**Proteins co-purifying with FLAG-tagged wild-type PKA catalytic subunit alpha from human HEK293 cells**

FLAG-tagged wild-type catalytic subunit alpha of cAMP-dependent protein kinase (PKA Cα) was expressed in human HEK293 cells and pulled down with anti-FLAG beads, and the pull-downs were compared with negative-control anti-FLAG pull-downs. PKA is the main effector of cAMP. Its catalytic subunits are held inactive by regulatory subunits (RIα, RIβ, RIIα, RIIβ), which in turn dock onto A-kinase anchor proteins (AKAPs) at specific places in the cell. The study places PKA downstream of COX2, prostaglandin E2 and the EP4 receptor, as a brake on cGAS–STING antiviral signalling acting through mitophagy and the mitochondrial protein STOML2.

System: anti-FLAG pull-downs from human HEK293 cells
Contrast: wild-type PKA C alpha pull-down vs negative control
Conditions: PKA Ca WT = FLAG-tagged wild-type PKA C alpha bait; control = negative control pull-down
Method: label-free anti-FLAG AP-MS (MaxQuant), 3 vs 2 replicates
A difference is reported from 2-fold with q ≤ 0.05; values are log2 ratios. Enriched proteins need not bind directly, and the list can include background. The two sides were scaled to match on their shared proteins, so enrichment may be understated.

Of 1078 proteins compared, 46 were enriched.

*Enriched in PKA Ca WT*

| gene | accession | log2 fold change |
| --- | --- | --- |
| PRKACA | P17612 | +8.6 |
| PRKAR2A | P13861 | +8.4 |
| PRKAR1A | P10644 | +6.9 |
| SLC25A11 | Q02978 | +3.8 |
| PFKL | P17858 | +2.9 |
| PRKDC | P78527 | +2.7 |
| PFKM | P08237 | +2.6 |
| HUWE1 | Q7Z6Z7 | +2.6 |
| TUBB2A | Q13885 | +2.5 |
| ATAD3A | Q9NVI7 | +2.3 |
| ACSL3 | O95573 | +2.2 |
| PFKP | Q01813 | +2.0 |
| FARSA | Q9Y285 | +2.0 |
| SLC25A6 | P12236 | +1.9 |
| AIFM1 | O95831 | +1.7 |
| KPNA2 | P52292 | +1.7 |
| HSD17B12 | Q53GQ0 | +1.6 |
| DNAJA1 | P31689 | +1.5 |
| SFXN1 | Q9H9B4 | +1.3 |
| ATP1A1 | P05023 | +1.3 |
| SLC25A5 | P05141 | +1.3 |
| TUBB2B | Q9BVA1 | +1.3 |
| RPS3 | P23396 | +1.2 |
| SLC25A3 | Q00325 | +1.2 |
| RPL12 | P30050 | +1.2 |
| ATP2A2 | P16615 | +1.2 |
| TUBB4B | P68371 | +1.2 |
| TUBB8 | Q3ZCM7 | +1.1 |
| TUBA1B/TUBA4A | P68363 | +1.1 |

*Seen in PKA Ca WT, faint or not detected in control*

| gene | accession | replicates detected |
| --- | --- | --- |
| PRKAR2B | P31323 | 3/3 |
| AKAP11 | Q9UKA4 | 3/3 |
| PRKAR1B | P31321 | 3/3 |
| AKAP9 | Q99996 | 3/3 |
| AKAP1 | Q92667 | 3/3 |
| PRKACB | P22694 | 3/3 |
| EMD | P50402 | 3/3 |
| PDE4DIP | Q5VU43 | 3/3 |
| AVPI1 | Q5T686 | 3/3 |
| AKAP7 | Q9P0M2 | 3/3 |
| SLC2A1 | P11166 | 3/3 |
| DYNC1H1 | Q14204 | 3/3 |
| SEC61A1/SEC61A2 | P61619 | 3/3 |
| TMCO1 | Q9UM00 | 3/3 |
| GCDH | Q92947 | 3/3 |
| AKAP5 | P24588 | 3/3 |
| RHOG | P84095 | 3/3 |

The bait is accompanied by all four regulatory subunits, by the beta catalytic subunit, and by several anchoring proteins, including AKAP1, AKAP7, AKAP9 and AKAP11 and the AKAP9 partner myomegalin (PDE4DIP). Together these amount to the PKA holoenzyme and its anchoring complexes. The beta catalytic subunit is probably recovered indirectly, through regulatory-subunit dimers that also hold the bait, and mitochondrial carriers, phosphofructokinases and tubulins further down are common in FLAG pull-downs and may be partly nonspecific.